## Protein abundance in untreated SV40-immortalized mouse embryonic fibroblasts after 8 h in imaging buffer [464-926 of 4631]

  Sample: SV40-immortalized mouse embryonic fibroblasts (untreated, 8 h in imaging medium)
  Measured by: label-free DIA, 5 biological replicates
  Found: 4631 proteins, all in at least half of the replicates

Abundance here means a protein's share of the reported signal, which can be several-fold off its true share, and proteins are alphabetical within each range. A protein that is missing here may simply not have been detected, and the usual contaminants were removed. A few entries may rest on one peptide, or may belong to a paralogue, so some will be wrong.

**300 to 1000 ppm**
  Abcf2 ATP-binding cassette sub-family F member 2
  Akr1b1 Aldo-keto reductase family 1 member B1
  Alyref THO complex subunit 4
  Ap2a2 AP-2 complex subunit alpha-2
  Apex1 DNA repair nuclease/redox regulator APEX1
  Atp5f1c ATP synthase F(1) complex subunit gamma, mitochondrial
  Atp6v1a V-type proton ATPase catalytic subunit A
  Btf3 Transcription factor BTF3
  Bzw1 eIF5-mimic protein 2
  Ckap5 Cytoskeleton-associated protein 5
  Cnn3 Calponin-3
  Copg1 Coatomer subunit gamma-1
  Cox4i1 Cytochrome c oxidase subunit 4 isoform 1, mitochondrial
  Csde1 Cold shock domain-containing protein E1
  Cstb Cystatin-B
  Dctn2 Dynactin subunit 2
  Ddost Dolichyl-diphosphooligosaccharide--protein glycosyltransferase 48 kDa subunit
  Ddx1 ATP-dependent RNA helicase DDX1
  Dis3 Exosome complex exonuclease RRP44
  Dld Dihydrolipoyl dehydrogenase, mitochondrial
  Dnmt1 DNA (cytosine-5)-methyltransferase 1
  Eif3i Eukaryotic translation initiation factor 3 subunit I
  Fau Ubiquitin-like FUBI-ribosomal protein eS30 fusion protein
  Fdps Farnesyl pyrophosphate synthase
  Fermt2 Fermitin family homolog 2
  Fh Fumarate hydratase, mitochondrial
  Fubp1 Far upstream element-binding protein 1
  Got1 Aspartate aminotransferase, cytoplasmic
  H1-2 Histone H1.2
  H3c2 Histone H3.2
  Hars1 Histidine--tRNA ligase, cytoplasmic
  Hint1 Adenosine 5'-monophosphoramidase HINT1
  Hspa4l Heat shock 70 kDa protein 4L
  Idh2 Isocitrate dehydrogenase [NADP], mitochondrial
  Idh3a Isocitrate dehydrogenase [NAD] subunit alpha, mitochondrial
  Ilf3 Interleukin enhancer-binding factor 3
  Ipo4 Importin-4
  Ipo7 Importin-7
  Lamb1 Laminin subunit beta-1
  Lamp1 Lysosome-associated membrane glycoprotein 1
  Lasp1 LIM and SH3 domain protein 1
  Mtco2 Cytochrome c oxidase subunit 2
  Nop58 Nucleolar protein 58
  Plekhf1 Pleckstrin homology domain-containing family F member 1
  Plod3 Multifunctional procollagen lysine hydroxylase and glycosyltransferase LH3
  Prpf19 Pre-mRNA-processing factor 19
  Psap Prosaposin
  Psma3 Proteasome subunit alpha type-3
  Psma4 Proteasome subunit alpha type-4
  Psmb1 Proteasome subunit beta type-1
  Psmc5 26S proteasome regulatory subunit 8
  Psmd12 26S proteasome non-ATPase regulatory subunit 12
  Psmd5 26S proteasome non-ATPase regulatory subunit 5
  Psmd6 26S proteasome non-ATPase regulatory subunit 6
  Ptges3 Prostaglandin E synthase 3
  Rab1a Ras-related protein Rab-1A
  Rac1 Ras-related C3 botulinum toxin substrate 1
  Rad23b UV excision repair protein RAD23 homolog B
  Ranbp2 E3 SUMO-protein ligase RanBP2
  Rangap1 Ran GTPase-activating protein 1
  Rpl30 Large ribosomal subunit protein eL30
  Rpl34 Large ribosomal subunit protein eL34
  Rtcb RNA-splicing ligase RtcB homolog
  Sec31a Protein transport protein Sec31A
  Septin11 Septin-11
  Septin9 Septin-9
  Smc2 Structural maintenance of chromosomes protein 2
  Smc3 Structural maintenance of chromosomes protein 3
  Snrnp70 U1 small nuclear ribonucleoprotein 70 kDa
  Snrpb/Snrpn Small nuclear ribonucleoprotein-associated protein B
  Srsf7 Serine/arginine-rich splicing factor 7
  Sugt1 Protein SGT1 homolog
  Tnpo1 Transportin-1
  Tp53 Cellular tumor antigen p53
  Tufm Elongation factor Tu, mitochondrial
  Txnl1 Thioredoxin-like protein 1
  Txnrd1 Thioredoxin reductase 1, cytoplasmic
  U2af2 Splicing factor U2AF 65 kDa subunit
  Uap1l1 UDP-N-acetylhexosamine pyrophosphorylase-like protein 1
  Ube2v1 Ubiquitin-conjugating enzyme E2 variant 1
  Uggt1 UDP-glucose:glycoprotein glucosyltransferase 1
  Umps Uridine 5'-monophosphate synthase
  Upf1 Regulator of nonsense transcripts 1
  Usp9x Ubiquitin carboxyl-terminal hydrolase 9X
  Vapa Vesicle-associated membrane protein-associated protein A
  Ywhag 14-3-3 protein gamma
  Ywhaq 14-3-3 protein theta

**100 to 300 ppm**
  Aacs Acetoacetyl-CoA synthetase
  Abcf1 ATP-binding cassette sub-family F member 1
  Abracl Costars family protein ABRACL
  Acaa1a 3-ketoacyl-CoA thiolase A, peroxisomal
  Acaca Acetyl-CoA carboxylase 1
  Acat1 Acetyl-CoA acetyltransferase, mitochondrial
  Acat2 Acetyl-CoA acetyltransferase, cytosolic
  Acin1 Apoptotic chromatin condensation inducer in the nucleus
  Acot7 Cytosolic acyl coenzyme A thioester hydrolase
  Acot9 Acyl-coenzyme A thioesterase 9, mitochondrial
  Adh5 Alcohol dehydrogenase class-3
  Adsl Adenylosuccinate lyase
  Adss2 Adenylosuccinate synthetase isozyme 2
  Ahsa1 Activator of 90 kDa heat shock protein ATPase homolog 1
  Aifm1 Apoptosis-inducing factor 1, mitochondrial
  Ak2 Adenylate kinase 2, mitochondrial
  Akap12 A-kinase anchor protein 12
  Akr1a1 Aldo-keto reductase family 1 member A1
  Aldh1l2 Mitochondrial 10-formyltetrahydrofolate dehydrogenase
  Aldh2 Aldehyde dehydrogenase, mitochondrial
  Anln Anillin
  Anp32a Acidic leucine-rich nuclear phosphoprotein 32 family member A
  Anp32b Acidic leucine-rich nuclear phosphoprotein 32 family member B
  Anp32e Acidic leucine-rich nuclear phosphoprotein 32 family member E
  Anxa4 Annexin A4
  Anxa7 Annexin A7
  Ap1b1 AP-1 complex subunit beta-1
  Ap2b1 AP-2 complex subunit beta
  Ap2m1 AP-2 complex subunit mu
  Api5 Apoptosis inhibitor 5
  Arcn1 Coatomer subunit delta
  Arf4 ADP-ribosylation factor 4
  Arhgap1 Rho GTPase-activating protein 1
  Arhgdib Rho GDP-dissociation inhibitor 2
  Arhgef2 Rho guanine nucleotide exchange factor 2
  Arpc1b Actin-related protein 2/3 complex subunit 1B
  Arpc2 Actin-related protein 2/3 complex subunit 2
  Arpc3 Actin-related protein 2/3 complex subunit 3
  Arpc4 Actin-related protein 2/3 complex subunit 4
  Arpp19 cAMP-regulated phosphoprotein 19
  Asns Asparagine synthetase [glutamine-hydrolyzing]
  Asph Aspartyl/asparaginyl beta-hydroxylase
  Atl3 Atlastin-3
  Atp1b3 Sodium/potassium-transporting ATPase subunit beta-3
  Atp5me ATP synthase F(0) complex subunit e, mitochondrial
  Atp5mf ATP synthase F(0) complex subunit f, mitochondrial
  Atp5mg ATP synthase F(0) complex subunit g, mitochondrial
  Atp5pb ATP synthase peripheral stalk subunit b, mitochondrial
  Atp5pf ATP synthase peripheral stalk subunit F6, mitochondrial
  Atp6v1b2 V-type proton ATPase subunit B, brain isoform
  Atxn2l Ataxin-2-like protein
  Bag6 Large proline-rich protein BAG6
  Basp1 Brain acid soluble protein 1
  Baz1b Tyrosine-protein kinase BAZ1B
  Bclaf1 Bcl-2-associated transcription factor 1
  Bin1 Myc box-dependent-interacting protein 1
  Btg3 Protein BTG3
  Bub3 Mitotic checkpoint protein BUB3
  Bzw2 eIF5-mimic protein 1
  C1qbp Complement component 1 Q subcomponent-binding protein, mitochondrial
  Capg Macrophage-capping protein
  Capns1 Calpain small subunit 1
  Capza1 F-actin-capping protein subunit alpha-1
  Capza2 F-actin-capping protein subunit alpha-2
  Cars1 Cysteine--tRNA ligase, cytoplasmic
  Cbx3 Chromobox protein homolog 3
  Ccdc125 Coiled-coil domain-containing protein 125
  Cd44 CD44 antigen
  Cd63 CD63 antigen
  Cdc37 Hsp90 co-chaperone Cdc37
  Cdc42 Cell division control protein 42 homolog
  Cdc5l Cell division cycle 5-like protein
  Cdk2 Cyclin-dependent kinase 2
  Clic4 Chloride intracellular channel protein 4
  Cnot1 CCR4-NOT transcription complex subunit 1
  Cnpy3 Protein canopy homolog 3
  Col1a1 Collagen alpha-1(I) chain
  Col1a2 Collagen alpha-2(I) chain
  Colgalt1 Procollagen galactosyltransferase 1
  Cops2 COP9 signalosome complex subunit 2
  Cops4 COP9 signalosome complex subunit 4
  Cops5 COP9 signalosome complex subunit 5
  Coro1c Coronin-1C
  Cox5a Cytochrome c oxidase subunit 5A, mitochondrial
  Cox5b Cytochrome c oxidase subunit 5B, mitochondrial
  Cox6c Cytochrome c oxidase subunit 6C
  Cps1 Carbamoyl-phosphate synthase [ammonia], mitochondrial
  Csnk2a1 Casein kinase II subunit alpha
  Ctnna1 Catenin alpha-1
  Ctnnd1 Catenin delta-1
  Ctsb Cathepsin B
  Ctsd Cathepsin D
  Cttn Src substrate cortactin
  Cyb5b Cytochrome b5 type B
  Cyc1 Cytochrome c1, heme protein, mitochondrial
  Cycs Cytochrome c, somatic
  Cyfip1 Cytoplasmic FMR1-interacting protein 1
  Cyp51a1 Lanosterol 14-alpha demethylase
  Dbi Acyl-CoA-binding protein
  Dctn1 Dynactin subunit 1
  Ddx18 ATP-dependent RNA helicase DDX18
  Ddx19a ATP-dependent RNA helicase DDX19A
  Ddx39b Spliceosome RNA helicase Ddx39b
  Ddx41 Probable ATP-dependent RNA helicase DDX41
  Ddx46 Probable ATP-dependent RNA helicase DDX46
  Ddx6 Probable ATP-dependent RNA helicase DDX6
  Dek Protein DEK
  Des Desmin
  Dkc1 H/ACA ribonucleoprotein complex subunit DKC1
  Dlat Dihydrolipoyllysine-residue acetyltransferase component of pyruvate dehydrogenase complex, mitochondrial
  Dlst Dihydrolipoyllysine-residue succinyltransferase component of 2-oxoglutarate dehydrogenase complex, mitochondrial
  Dnaja1 DnaJ homolog subfamily A member 1
  Dnaja2 DnaJ homolog subfamily A member 2
  Dnajb1 DnaJ homolog subfamily B member 1
  Dnajc2 DnaJ homolog subfamily C member 2
  Dnm1l Dynamin-1-like protein
  Dnm2 Dynamin-2
  Dnttip2 Deoxynucleotidyltransferase terminal-interacting protein 2
  Dpp7 Dipeptidyl peptidase 2
  Dst Dystonin
  Dync1i2 Cytoplasmic dynein 1 intermediate chain 2
  Ecpas Proteasome adapter and scaffold protein ECM29
  Edc4 Enhancer of mRNA-decapping protein 4
  Eif1ax Eukaryotic translation initiation factor 1A, X-chromosomal
  Eif2a Eukaryotic translation initiation factor 2A
  Eif2s3x Eukaryotic translation initiation factor 2 subunit 3, X-linked
  Eif3f Eukaryotic translation initiation factor 3 subunit F
  Eif3g Eukaryotic translation initiation factor 3 subunit G
  Eif3h Eukaryotic translation initiation factor 3 subunit H
  Eif4e Eukaryotic translation initiation factor 4E
  Eif4g2 Eukaryotic translation initiation factor 4 gamma 2
  Eif5 Eukaryotic translation initiation factor 5
  Eif5b Eukaryotic translation initiation factor 5B
  Eif6 Eukaryotic translation initiation factor 6
  Elob Elongin-B
  Emd Emerin
  Eno2 Gamma-enolase
  Epb41l2 Band 4.1-like protein 2
  Epb41l3 Band 4.1-like protein 3
  Ermp1 Endoplasmic reticulum metallopeptidase 1
  Erp29 Endoplasmic reticulum resident protein 29
  Esyt1 Extended synaptotagmin-1
  Etfa Electron transfer flavoprotein subunit alpha, mitochondrial
  Etfb Electron transfer flavoprotein subunit beta
  Ewsr1 RNA-binding protein EWS
  FAM120A Constitutive coactivator of PPAR-gamma-like protein 1
  Fam205a Protein FAM205A
  Farsb Phenylalanine--tRNA ligase beta subunit
  Fkbp10 Peptidyl-prolyl cis-trans isomerase FKBP10
  Fkbp1a Peptidyl-prolyl cis-trans isomerase FKBP1A
  Fkbp3 Peptidyl-prolyl cis-trans isomerase FKBP3
  Flii Protein flightless-1 homolog
  G3bp2 Ras GTPase-activating protein-binding protein 2
  Gclm Glutamate--cysteine ligase regulatory subunit
  Get3 ATPase GET3
  Gfm1 Elongation factor G, mitochondrial
  Glrx3 Glutaredoxin-3
  Gls Glutaminase kidney isoform, mitochondrial
  Gnai2 Guanine nucleotide-binding protein G(i) subunit alpha-2
  Gnb1 Guanine nucleotide-binding protein G(I)/G(S)/G(T) subunit beta-1
  Gpd2 Glycerol-3-phosphate dehydrogenase, mitochondrial
  Gps1 COP9 signalosome complex subunit 1
  Gsta4 Glutathione S-transferase A4
  Gstm1 Glutathione S-transferase Mu 1
  Gtf2f2 General transcription factor IIF subunit 2
  H1-1 Histone H1.1
  H2ac21 Histone H2A type 2-B
  Hadhb Trifunctional enzyme subunit beta, mitochondrial
  Hat1 Histone acetyltransferase type B catalytic subunit
  Hcfc1 Host cell factor 1
  Hdac1 Histone deacetylase 1
  Hk1 Hexokinase-1
  Hmga2 High mobility group protein HMGI-C
  Hnrnpa0 Heterogeneous nuclear ribonucleoprotein A0
  Hnrnpdl Heterogeneous nuclear ribonucleoprotein D-like
  Hnrnpul2 Heterogeneous nuclear ribonucleoprotein U-like protein 2
  Hp1bp3 Heterochromatin protein 1-binding protein 3
  Hprt1 Hypoxanthine-guanine phosphoribosyltransferase
  Hsd17b10 3-hydroxyacyl-CoA dehydrogenase type-2
  Hsd17b12 Very-long-chain 3-oxoacyl-CoA reductase
  Hsd17b4 Peroxisomal multifunctional enzyme type 2
  Huwe1 E3 ubiquitin-protein ligase HUWE1
  Ide Insulin-degrading enzyme
  Idh1 Isocitrate dehydrogenase [NADP] cytoplasmic
  Igf2bp2 Insulin-like growth factor 2 mRNA-binding protein 2
  Ilf2 Interleukin enhancer-binding factor 2
  Ints3 Integrator complex subunit 3
  Ipo9 Importin-9
  Jpt2 Jupiter microtubule associated homolog 2
  Khdrbs1 KH domain-containing, RNA-binding, signal transduction-associated protein 1
  Kif23 Kinesin-like protein KIF23
  Kif5b Kinesin-1 heavy chain
  Kpna2 Importin subunit alpha-1
  Ktn1 Kinectin
  Lbr Delta(14)-sterol reductase LBR
  Lig1 DNA ligase 1
  Lima1 LIM domain and actin-binding protein 1
  Lman1 Protein ERGIC-53
  Lonp1 Lon protease homolog, mitochondrial
  Lpp Lipoma-preferred partner homolog
  Lrrfip1 Leucine-rich repeat flightless-interacting protein 1
  Lta4h Leukotriene A-4 hydrolase
  Ly75 Lymphocyte antigen 75
  Macroh2a1 Core histone macro-H2A.1
  Manf Mesencephalic astrocyte-derived neurotrophic factor
  Maoa Amine oxidase [flavin-containing] A
  Map1b Microtubule-associated protein 1B
  Map1s Microtubule-associated protein 1S
  Marcks Myristoylated alanine-rich C-kinase substrate
  Mccc2 Methylcrotonoyl-CoA carboxylase beta chain, mitochondrial
  Morf4l2 Mortality factor 4-like protein 2
  Mrto4 mRNA turnover protein 4 homolog
  Mta2 Metastasis-associated protein MTA2
  Mtdh Protein LYRIC
  Mtpn Myotrophin
  Mtrex Exosome RNA helicase MTR4
  Mvp Major vault protein
  Myef2 Myelin expression factor 2
  Myo5a Unconventional myosin-Va
  Naa15 N-alpha-acetyltransferase 15, NatA auxiliary subunit
  Nampt Nicotinamide phosphoribosyltransferase
  Nap1l4 Nucleosome assembly protein 1-like 4
  Nat10 RNA cytidine acetyltransferase
  Ndufa4 Cytochrome c oxidase subunit NDUFA4
  Ndufs1 NADH-ubiquinone oxidoreductase 75 kDa subunit, mitochondrial
  Nexn Nexilin
  Niban2 Protein Niban 2
  Nmt1 Glycylpeptide N-tetradecanoyltransferase 1
  Nomo1 BOS complex subunit NOMO1
  Nop2 28S rRNA (cytosine-C(5))-methyltransferase
  Npepps Puromycin-sensitive aminopeptidase
  Nsf Vesicle-fusing ATPase
  Nsfl1c NSFL1 cofactor p47
  Nup133 Nuclear pore complex protein Nup133
  Nup155 Nuclear pore complex protein Nup155
  Nup160 Nuclear pore complex protein Nup160
  Nup98 Nuclear pore complex protein Nup98-Nup96
  Oat Ornithine aminotransferase, mitochondrial
  Ogdh 2-oxoglutarate dehydrogenase complex component E1
  Otub1 Ubiquitin thioesterase OTUB1
  P4ha2 Prolyl 4-hydroxylase subunit alpha-2
  Pafah1b1 Platelet-activating factor acetylhydrolase IB subunit beta
  Pak2 Serine/threonine-protein kinase PAK 2
  Parp1 Poly [ADP-ribose] polymerase 1
  Pbdc1 Protein PBDC1
  Pck2 Phosphoenolpyruvate carboxykinase [GTP], mitochondrial
  Pdap1 28 kDa heat- and acid-stable phosphoprotein
  Pdcd11 Protein RRP5 homolog
  Pdha1 Pyruvate dehydrogenase E1 component subunit alpha, somatic form, mitochondrial
  Pdlim1 PDZ and LIM domain protein 1
  Pdlim5 PDZ and LIM domain protein 5
  Pds5b Sister chromatid cohesion protein PDS5 homolog B
  Pfas Phosphoribosylformylglycinamidine synthase
  Pfkl ATP-dependent 6-phosphofructokinase, liver type
  Pgrmc1 Membrane-associated progesterone receptor component 1
  Pitrm1 Presequence protease, mitochondrial
  Plod2 Procollagen-lysine,2-oxoglutarate 5-dioxygenase 2
  Pnp Purine nucleoside phosphorylase
  Por NADPH--cytochrome P450 reductase
  Ppp1r12a Protein phosphatase 1 regulatory subunit 12A
  Ppp2ca Serine/threonine-protein phosphatase 2A catalytic subunit alpha isoform
  Ppp2r2a Serine/threonine-protein phosphatase 2A 55 kDa regulatory subunit B alpha isoform
  Prdm16 Histone-lysine N-methyltransferase PRDM16
  Prdx3 Thioredoxin-dependent peroxide reductase, mitochondrial
  Prdx4 Peroxiredoxin-4
  Prdx5 Peroxiredoxin-5, mitochondrial
  Prim2 DNA primase large subunit
  Prmt5 Protein arginine N-methyltransferase 5
  Prpf6 Pre-mRNA-processing factor 6
  Prrc2c Protein PRRC2C
  Psip1 PC4 and SFRS1-interacting protein
  Psma2 Proteasome subunit alpha type-2
  Psma6 Proteasome subunit alpha type-6
  Psmb2 Proteasome subunit beta type-2
  Psmb4 Proteasome subunit beta type-4
  Psmb6 Proteasome subunit beta type-6
  Psmb7 Proteasome subunit beta type-7
  Psmc4 26S proteasome regulatory subunit 6B
  Psmd13 26S proteasome non-ATPase regulatory subunit 13
  Psmd14 26S proteasome non-ATPase regulatory subunit 14
  Psmd7 26S proteasome non-ATPase regulatory subunit 7
  Psph Phosphoserine phosphatase
  Puf60 Poly(U)-binding-splicing factor PUF60
  Rab10 Ras-related protein Rab-10
  Rab11a Ras-related protein Rab-11A
  Rab14 Ras-related protein Rab-14
  Rab2a Ras-related protein Rab-2A
  Rab5a Ras-related protein Rab-5A
  Raly RNA-binding protein Raly
  Rap1a Ras-related protein Rap-1A
  Rbm14 RNA-binding protein 14
  Rbm25 RNA-binding protein 25
  Rbm39 RNA-binding protein 39
  Rbm8a RNA-binding protein 8A
  Rcc1 Regulator of chromosome condensation
  Rnf13 E3 ubiquitin-protein ligase RNF13
  Rnpep Aminopeptidase B
  Rnps1 RNA-binding protein with serine-rich domain 1
  Rpa1 Replication protein A 70 kDa DNA-binding subunit
  Rpl29 Large ribosomal subunit protein eL29
  Rpl36 Large ribosomal subunit protein eL36
  Rpl36a Large ribosomal subunit protein eL42
  Rps27 Small ribosomal subunit protein eS27
  Rps27l Small ribosomal subunit protein eS27-like
  Rrm1 Ribonucleoside-diphosphate reductase large subunit
  Rsu1 Ras suppressor protein 1
  RTRAF RNA transcription, translation and transport factor protein
  Ruvbl1 RuvB-like 1
  Sacm1l Phosphatidylinositol-3-phosphatase SAC1
  Sae1 SUMO-activating enzyme subunit 1
  Safb Scaffold attachment factor B1
  Sar1b Small COPII coat GTPase SAR1B
  Sarnp SAP domain-containing ribonucleoprotein
  Scpep1 Retinoid-inducible serine carboxypeptidase
  Sdha Succinate dehydrogenase [ubiquinone] flavoprotein subunit, mitochondrial
  Sec23a Protein transport protein Sec23A
  Sf1 Splicing factor 1
  Sf3a1 Splicing factor 3A subunit 1
  Sf3a3 Splicing factor 3A subunit 3
  Sgpl1 Sphingosine-1-phosphate lyase 1
  Skp1 S-phase kinase-associated protein 1
  Slc25a24 Mitochondrial adenyl nucleotide antiporter SLC25A24
  Smarcc1 SWI/SNF complex subunit SMARCC1
  Smc1a Structural maintenance of chromosomes protein 1A
  Snrpa1 U2 small nuclear ribonucleoprotein A'
  Snrpd2 Small nuclear ribonucleoprotein Sm D2
  Snrpd3 Small nuclear ribonucleoprotein Sm D3
  Snrpe Small nuclear ribonucleoprotein E
  Snu13 NHP2-like protein 1
  Snx9 Sorting nexin-9
  Srp68 Signal recognition particle subunit SRP68
  Srrt Serrate RNA effector molecule homolog
  Srsf4 Serine/arginine-rich splicing factor 4
  Ssr1 Translocon-associated protein subunit alpha
  Ssr4 Translocon-associated protein subunit delta
  Stag1 Cohesin subunit SA-1
  Stoml2 Stomatin-like protein 2, mitochondrial
  Strap Serine-threonine kinase receptor-associated protein
  Stt3a Dolichyl-diphosphooligosaccharide--protein glycosyltransferase subunit STT3A
  Sucla2 Succinate--CoA ligase [ADP-forming] subunit beta, mitochondrial
  Sun2 SUN domain-containing protein 2
  Synj2bp Synaptojanin-2-binding protein
  Tbca Tubulin-specific chaperone A
  Tcea1 Transcription elongation factor A protein 1
  Tex10 Testis-expressed protein 10
  Thop1 Thimet oligopeptidase
  Thrap3 Thyroid hormone receptor-associated protein 3
  Timm13 Mitochondrial import inner membrane translocase subunit Tim13
  Tmed10 Transmembrane emp24 domain-containing protein 10
  Tmem43 Transmembrane protein 43
  Tmod3 Tropomodulin-3
  Tomm70 Mitochondrial import receptor subunit TOM70
  Top1 DNA topoisomerase 1
  Top2b DNA topoisomerase 2-beta
  Tpp2 Tripeptidyl-peptidase 2
  Tra2b Transformer-2 protein homolog beta
  Trap1 Heat shock protein 75 kDa, mitochondrial
  Ttll12 Tubulin--tyrosine ligase-like protein 12
  Uba2 SUMO-activating enzyme subunit 2
  Ubap2l Ubiquitin-associated protein 2-like
  Ube2i SUMO-conjugating enzyme UBC9
  Ube2k Ubiquitin-conjugating enzyme E2 K
  Ube2l3 Ubiquitin-conjugating enzyme E2 L3
  Ubqln1 Ubiquilin-1
  Ubr4 E3 ubiquitin-protein ligase UBR4
  Uchl5 Ubiquitin carboxyl-terminal hydrolase isozyme L5
  Uqcrc1 Cytochrome b-c1 complex subunit 1, mitochondrial
  Uqcrc2 Cytochrome b-c1 complex subunit 2, mitochondrial
  Uso1 General vesicular transport factor p115
  Vdac3 Non-selective voltage-gated ion channel VDAC3
  Vps26a Vacuolar protein sorting-associated protein 26A
  Vps29 Vacuolar protein sorting-associated protein 29
  Xpo5 Exportin-5
  Ybx3 Y-box-binding protein 3
  Ykt6 Synaptobrevin homolog YKT6
  Zc3hav1 Zinc finger CCCH-type antiviral protein 1